TRAPPC12 (Tetratricopeptide repeat (TPR)-like superfamily protein), Arabidopsis thaliana [O65669]

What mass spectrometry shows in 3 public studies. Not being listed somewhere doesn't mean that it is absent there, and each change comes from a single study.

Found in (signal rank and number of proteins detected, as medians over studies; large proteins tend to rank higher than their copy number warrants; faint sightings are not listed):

  seed | #3400 of 7800 (1 study)
  whole plant | #4300 of 10000 (1 study)

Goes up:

  seeds of Arabidopsis thaliana accession Col-0; imbibed (48 h) vs freshly harvested seeds, polysomal fraction: 3.3x (n=3)

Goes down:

  seeds of Arabidopsis thaliana accession Cvi-0 vs seeds of Arabidopsis thaliana accession Col-0; Cvi-0 vs Col-0, imbibed seeds, polysomal fraction: 2.1x (n=3)